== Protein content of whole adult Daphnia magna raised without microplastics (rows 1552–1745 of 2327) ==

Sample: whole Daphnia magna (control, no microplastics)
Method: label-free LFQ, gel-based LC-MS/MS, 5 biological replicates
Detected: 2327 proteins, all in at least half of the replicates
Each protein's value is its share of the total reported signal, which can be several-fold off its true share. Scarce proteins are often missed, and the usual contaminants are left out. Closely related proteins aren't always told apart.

id,accession,name,share (ppm),seen in
APZ42_022981,A0A0P5EBU4,Pathogen-related protein,27,5/5
APZ42_026039,A0A0P5Q6W8,"Coproporphyrinogen-III oxidase, mitochondrial",27,5/5
APZ42_015655,A0A162NSZ0,Clot protein,27,5/5
APZ42_027629,A0A0P6FVR6,Golgi reassembly-stacking protein,27,4/5
APZ42_024009,A0A164UE43,Putative Transcription initiation factor TFIID subunit 2,27,5/5
A0A0P5P7J0,A0A0P5P7J0,Peroxidasin,27,5/5
APZ42_019572,A0A0N8DD94,Lysosomal alpha-glucosidase,27,5/5
APZ42_015613,A0A162NRY3,Putative Kelch domain-containing protein 2,27,5/5
A0A0P5JA21,A0A0P5JA21,CD109 antigen,27,5/5
APZ42_029236,A0A164PRU7,Putative Ribosomal L1 domain-containing protein,27,5/5
APZ42_014876,A0A162NYX3,Aminopeptidase,27,4/5
APZ42_019868,A0A0P5VIF7,Syntaxin-12,27,5/5
APZ42_029463,A0A164PLT1,C1q domain-containing protein,27,5/5
APZ42_017804,A0A0P5SRQ1,COP9 signalosome complex subunit,26,5/5
APZ42_019862,A0A164XSF0,Phosphatidylinositide phosphatase SAC1,26,5/5
APZ42_020710,A0A164XBV9,Putative EH domain-containing protein 2,26,5/5
APZ42_014979,A0A0P5DN50,Protein NipSnapA,26,5/5
A0A0P4Z5Q3,A0A0P4Z5Q3,Dehydrogenase/reductase SDR family member,26,4/5
APZ42_029208,A0A164PUD8,Signal transducing adapter molecule 1,26,5/5
APZ42_019726,A0A164XNL9,Glycerol kinase 3,26,5/5
APZ42_022529,A0A164VK98,Methyltransf_25 domain-containing protein,26,5/5
APZ42_018598,A0A0P5IMF1,LIM domain-containing protein,26,5/5
APZ42_027163,A0A0P4Z910,Peroxin 19,26,5/5
APZ42_031384,A0A164MWG7,Farnesyl pyrophosphate synthase,26,5/5
APZ42_013317,A0A0P5KWH8,FAS1 domain-containing protein,26,5/5
APZ42_020930,A0A0N8DCC2,5-nucleotidase,26,5/5
APZ42_029100,A0A164PXH1,Dynactin subunit 3,26,5/5
APZ42_029380,A0A164PJ82,Cuticular protein 49Ag,26,4/5
A0A0P5GUP9,A0A0P5GUP9,Disks large 1 tumor suppressor protein,26,5/5
APZ42_016101,A0A0P5Q759,3-hydroxyacyl-CoA dehydrogenase type-2,26,5/5
A0A0N8BDE0,A0A0N8BDE0,Proactivator polypeptide,25,5/5
APZ42_027729,A0A164R528,Integrase catalytic domain-containing protein,25,4/5
APZ42_027885,A0A164QZJ7,Putative Serine/arginine-rich splicing factor 3,25,5/5
A0A0N8D7I5,A0A0N8D7I5,Deoxyhypusine hydroxylase,25,5/5
APZ42_033471,A0A164L1H8,Guanine nucleotide-binding protein 3,25,5/5
APZ42_013393,A0A0P5KC74,Solute carrier family 35 member F6,25,5/5
APZ42_018004,A0A164ZHI5,RIC3 domain-containing protein,25,5/5
APZ42_011802,A0A0P6EQN6,Non-specific serine/threonine protein kinase,25,5/5
APZ42_028677,A0A164QAE5,BTB domain-containing protein,25,5/5
EOG090X08T4,A0A0P6GF60,COP9 signalosome complex subunit,25,4/5
A0A0P5QGP6,A0A0P5QGP6,5-3 exoribonuclease,25,5/5
A0A0P5WB51,A0A0P5WB51,Nuclear receptor coactivator,25,5/5
A0A0P6CZS2,A0A0P6CZS2,Uncharacterized protein,25,5/5
EOG090X0296,A0A4Y7MRJ1,DNA topoisomerase I,25,5/5
APZ42_019057,A0A164YM76,Serine protease 42,25,5/5
APZ42_017887,A0A164ZEM8,Steroid dehydrogenase,25,4/5
A0A2H4FNF4,A0A2H4FNF4,Glutathione peroxidase,25,5/5
APZ42_017260,A0A0P4ZD65,Fe2OG dioxygenase domain-containing protein,24,5/5
APZ42_033252,A0A164LA49,Cytoplasmic polyadenylation element-binding protein,24,5/5
EOG090X0O5J,A0A0P5RAB7,EOG090X0O5J,24,5/5
APZ42_032605,A0A0P5T7Q7,Mitochondrial import inner membrane translocase subunit Tim13,24,5/5
APZ42_032856,A0A164LZA0,"Acetyl-coenzyme A synthetase 2, mitochondrial-like protein",24,5/5
A0A0N8CXG7,A0A0N8CXG7,Putative Brain chitinase and chia,24,5/5
APZ42_033094,A0A164LDS2,Spectrin beta chain-like protein,24,4/5
APZ42_032695,A0A0P5W7E6,Putative Hml,24,4/5
APZ42_013947,A0A0P6CS56,Nucleolar GTP-binding protein 2,24,4/5
EOG090X02CC,A0A4Y7MTE9,EOG090X02CC,24,5/5
APZ42_028162,A0A164QJI7,Uncharacterized protein,24,5/5
APZ42_013183,A0A162R365,DOMON domain-containing protein,24,5/5
APZ42_012136,A0A162S4A9,Proteasome activator complex subunit,24,5/5
EOG090X02MG,A0A4Y7MQ77,EOG090X02MG,24,5/5
EOG090X08AZ,A0A4Y7MKY4,EOG090X08AZ,24,5/5
A0A0P6AVP8,A0A0P6AVP8,Beta-klotho,24,5/5
A0A0P5B319,A0A0P5B319,Transcriptional repressor CTCF,24,5/5
APZ42_014983,A0A162P386,Putative MACRO domain-containing protein 2,24,5/5
A0A0P4ZQF2,A0A0P4ZQF2,Brain chitinase and chia,24,5/5
APZ42_029246,A0A0N8C9A7,Stomatin protein 2,24,5/5
A0A0P5Q0L1,A0A0P5Q0L1,EG:BACH48C10.5 protein,24,5/5
APZ42_033476,A0A0P5UP57,Microtubule-associated protein RP/EB family member 1,24,5/5
A0A0N7ZY88,A0A0N7ZY88,Cyclic AMP-dependent transcription factor ATF-1-like protein,24,5/5
A0A0P5MWN4,A0A0P5MWN4,Indole-3-acetaldehyde oxidase,24,5/5
EOG090X0FGQ,A0A4Y7MJQ3,Anamorsin homolog,23,5/5
APZ42_024862,A0A164TMS0,Uncharacterized protein,23,3/5
A0A0P6EM92,A0A0P6EM92,Uncharacterized protein,23,4/5
APZ42_034050,A0A164KEV0,Acid ceramidase,23,5/5
APZ42_022732,A0A164VT44,UPF0462 protein,23,5/5
APZ42_020656,A0A164XAY4,Phosphatidylinositol transfer protein beta,23,5/5
A0A0P5AE31,A0A0P5AE31,Eukaryotic translation initiation factor 3 subunit A,23,5/5
APZ42_011735,A0A0P5YJW8,Thioredoxin domain-containing protein,23,5/5
APZ42_015990,A0A0P5CCC7,Dual specificity mitogen-activated protein kinase kinase,23,5/5
APZ42_029466,A0A164PKQ1,Enolase-phosphatase E1,23,4/5
A0A0P5V2A6,A0A0P5V2A6,CUB domain-containing protein,23,3/5
EOG090X0856,A0A162S8D8,DnaJ protein subfamily C member 10,23,5/5
APZ42_029819,A0A164PAD7,Ubiquitin carboxyl-terminal hydrolase FAF-X,23,4/5
APZ42_023704,A0A164UR08,Protein O-mannosyl-transferase 2,23,5/5
A0A0N8BQL7,A0A0N8BQL7,"Enoyl-CoA delta isomerase 2, mitochondrial",23,5/5
A0A0P6CEP6,A0A0P6CEP6,Uncharacterized protein,23,5/5
EOG090X0NBY,A0A0N8APX4,"NADH dehydrogenase [ubiquinone] iron-sulfur protein 6, mitochondrial",23,3/5
APZ42_013400,A0A162QZ70,Formimidoyltransferase-cyclodeaminase,23,5/5
APZ42_029389,A0A164PJ92,Cuticle protein,23,4/5
APZ42_013597,A0A162QMI6,Urocanate hydratase,23,5/5
APZ42_032154,A0A0P6A6B2,Mitochondrial pyruvate carrier,23,5/5
A0A0P6DAI5,A0A0P6DAI5,Secreted salivary gland peptide,23,4/5
APZ42_033667,A0A0P5R7K1,Eukaryotic translation initiation factor 4E type,23,5/5
APZ42_022012,A0A162C8J9,mRNA export factor,23,5/5
A0A0P6FVX6,A0A0P6FVX6,Arginase,23,5/5
APZ42_019854,A0A0P5SLV3,Putative RNA-binding protein 19,23,4/5
APZ42_012432,A0A0P6JAL2,Pyridoxal kinase,23,5/5
APZ42_034440,A0A0P4ZZY0,"2-oxoisovalerate dehydrogenase subunit beta, mitochondrial",23,5/5
EOG090X0AE1,A0A0P6DYA1,ubiquitinyl hydrolase 1,23,5/5
APZ42_033983,A0A164KJP0,Alcohol dehydrogenase A,23,5/5
A0A0P6DL39,A0A0P6DL39,Translation initiation factor IF-2,23,5/5
APZ42_020655,A0A0N8C8B2,Immediate early response 3-interacting protein,22,4/5
A0A164WIQ8,A0A164WIQ8,Protein kinase C,22,5/5
APZ42_029836,A0A164P9X9,Titin,22,5/5
APZ42_030568,A0A164NNE5,Lipoxygenase-like protein,22,5/5
APZ42_011039,A0A0P6A080,Ran GTPase-activating protein,22,4/5
A0A0P5SMJ4,A0A0P5SMJ4,Glutaminase kidney,22,5/5
A0A0P5JPG1,A0A0P5JPG1,Reticulocalbin-2,22,5/5
APZ42_020911,A0A164X4C9,Death-associated protein 1,22,4/5
A0A0P5ABN9,A0A0P5ABN9,Major facilitator superfamily domain-containing protein,22,4/5
A0A0P5XB27,A0A0P5XB27,Caspase-1,22,5/5
APZ42_011579,A0A0P5IV70,Nuclear cap-binding protein subunit,22,5/5
APZ42_014819,A0A0N8E6U5,Nuclear autoantigenic sperm protein,22,5/5
A0A0P4ZST2,A0A0P4ZST2,Peptide methionine sulfoxide reductase MsrA,22,5/5
A0A0P4Z9H6,A0A0P4Z9H6,Bifunctional ATP-dependent dihydroxyacetone kinase/FAD-AMP lyase (Cyclizing),22,5/5
A0A0P5E0X1,A0A0P5E0X1,Protein IST1,22,4/5
APZ42_025433,A0A164T2E9,XendoU domain-containing protein,22,5/5
APZ42_032447,A0A0P5M2P7,Basigin,22,5/5
APZ42_028166,A0A164QK41,Uncharacterized protein,22,5/5
CYTB,A0A0A0RZH7,Cytochrome b,22,5/5
APZ42_031870,A0A164MD69,Spondin-1,22,4/5
EOG090X01OH,A0A4Y7MHS3,protein O-GlcNAcase,22,5/5
APZ42_019844,A0A164XT76,Secreted protein acidic and rich in cysteine,22,5/5
APZ42_032860,A0A164LYE7,Putative Pancreatic lipase-related protein 2,22,4/5
APZ42_024014,A0A0P4WHL1,N-acetylglucosamine-6-phosphate deacetylase,22,5/5
APZ42_014018,A0A0P6GD88,General transcription factor IIF subunit,22,5/5
APZ42_018841,A0A0N8DW32,Chitin-binding type-2 domain-containing protein,22,5/5
A0A0P5LA94,A0A0P5LA94,Microtubule-associated protein Jupiter,22,5/5
A0A0N8E406,A0A0N8E406,Dehydrogenase/reductase SDR family member,22,5/5
APZ42_031693,A0A0P5KE93,Calcium-binding protein,21,4/5
APZ42_028524,A0A164QFP7,"cellulose 1,4-beta-cellobiosidase (non-reducing end)",21,3/5
APZ42_020611,A0A0P5ZV57,Cuticular protein,21,5/5
APZ42_034169,A0A164KDF9,Peritrophin-44,21,5/5
APZ42_013866,A0A0P5HJP0,Cuticular protein 78Cc,21,4/5
APZ42_014251,A0A162Q2J5,Putative Brain protein I3,21,5/5
APZ42_033696,A0A164KTN1,Endocuticle structural glycoprotein SgAbd-5,21,4/5
APZ42_011045,A0A0P5XVF5,LDLR chaperone boca,21,5/5
APZ42_019580,A0A0P5N527,Transcription elongation factor B Polypeptide 1,21,5/5
A0A0P5SG87,A0A0P5SG87,Deoxyribonuclease i,21,4/5
APZ42_024913,A0A0P5X0F9,NudC domain-containing protein,21,5/5
APZ42_029245,A0A0P4Y5M3,Nicalin,21,5/5
APZ42_015421,A0A162PGK3,Putative rRNA methyltransferase,21,5/5
A0A0P5PXY3,A0A0P5PXY3,"Trimethyllysine dioxygenase, mitochondrial",21,5/5
APZ42_015545,A0A0P6B973,Dynamin-1 protein,21,5/5
APZ42_011545,A0A162SSN7,Protein transport Sec16A-like protein,21,5/5
A0A0P5WHL9,A0A0P5WHL9,"Acetyl-CoA acetyltransferase, cytosolic",21,5/5
APZ42_017992,A0A0P5BH36,Secretory carrier-associated membrane protein,21,5/5
APZ42_027436,A0A164RJZ6,BAG domain-containing protein,21,5/5
APZ42_027608,A0A0P5ZRL2,Protein numb,21,5/5
APZ42_024015,A0A0P6CY90,Glyoxylate reductase/hydroxypyruvate reductase,21,5/5
APZ42_008054,A0A164EWC0,Electron transfer flavoprotein-ubiquinone oxidoreductase,21,5/5
APZ42_021808,A0A164W9K3,Ribosome biogenesis protein BRX1,21,5/5
Ciao1,A0A164QSY7,Probable cytosolic iron-sulfur protein assembly protein Ciao1,21,5/5
EOG090X069M,A0A0N7ZGS9,"Alpha-1,3/1,6-mannosyltransferase ALG2",20,5/5
APZ42_030079,A0A0P6FCY6,Aminomethyltransferase,20,5/5
APZ42_018089,A0A164ZBS1,Glycine cleavage system P protein,20,5/5
APZ42_018567,A0A164Z0R4,Multiple coagulation factor deficiency protein 2,20,5/5
APZ42_030071,A0A164P328,Chorion peroxidase,20,5/5
APZ42_010462,A0A162BP07,Signal peptidase complex subunit 2,20,5/5
A0A0P5E0N9,A0A0P5E0N9,Mannan endo-1,20,3/5
APZ42_021385,A0A0P4ZE44,Glycylpeptide N-tetradecanoyltransferase,20,5/5
APZ42_020982,A0A164WW02,Cytoskeleton-associated protein,20,5/5
APZ42_012656,A0A0N8D2Z8,Ectonucleoside triphosphate diphosphohydrolase,20,5/5
APZ42_015378,A0A162PFE3,Transmembrane emp24 domain-containing protein bai,20,5/5
APZ42_033665,A0A164KS12,Putative rRNA-processing protein EBP2,20,4/5
APZ42_028070,A0A0P5D6U6,Carnitine O-palmitoyltransferase,20,5/5
nad1,A0A386PX16,NADH-ubiquinone oxidoreductase chain 1,20,5/5
APZ42_029321,A0A164PRA7,Small nuclear ribonucleoprotein Sm D2,20,4/5
APZ42_022746,A0A164VSK4,Testin,20,5/5
APZ42_016872,A0A165A7U1,Putative 5-AMP-activated protein kinase subunit gamma-2,20,4/5
APZ42_033661,A0A0P5SUT3,Pyridoxal-dependent decarboxylase domain-containing protein,20,4/5
A0A0P5BUD7,A0A0P5BUD7,Uncharacterized protein,20,4/5
APZ42_016048,A0A0P5YWK6,Inositol monophosphatase,20,4/5
APZ42_015701,A0A162NQU5,Uncharacterized protein,20,4/5
EOG090X05H4,A0A164UXL5,Vacuolar protein sorting-associated protein 26,20,5/5
APZ42_019807,A0A164XRA1,Ethanol sensitive with low memory,20,5/5
APZ42_018491,A0A0P5BPF0,Glutamate carboxypeptidase,20,5/5
APZ42_026864,A0A164RZR3,28S ribosomal protein S27,20,5/5
APZ42_011543,A0A0P6G711,FACT complex subunit SPT16,20,4/5
APZ42_031767,A0A0P5VYN7,Uncharacterized protein,20,5/5
APZ42_022232,A0A0P4ZIP0,U2 small nuclear ribonucleoprotein A,20,5/5
APZ42_011673,A0A0N8E1I7,Methyltransferase 7A-like protein,20,4/5
APZ42_024814,A0A0P5VGX9,Sjoegren syndrome/scleroderma autoantigen,20,5/5
A0A0P5E9B7,A0A0P5E9B7,Misexpression suppressor of KSR,20,5/5
APZ42_030296,A0A0P5X9X2,7-dehydrocholesterol reductase,20,5/5
APZ42_023909,A0A0N8EDP8,Nucleoside diphosphate kinase,20,4/5
A0A0P5NTJ9,A0A0P5NTJ9,Peroxidasin,20,5/5
APZ42_024686,A0A162DEM5,"Endo-beta-1,4-mannanase",19,4/5
APZ42_023741,A0A162DFK5,Thrombospondin,19,5/5
APZ42_013174,A0A162R329,Ras-related protein Rab-10,19,5/5
APZ42_012800,A0A0P5WIZ1,polymerase delta-interacting protein,19,5/5
APZ42_016663,A0A165A2B9,Large subunit GTPase 1,19,5/5
APZ42_016565,A0A165AHK2,Cuticle protein,19,5/5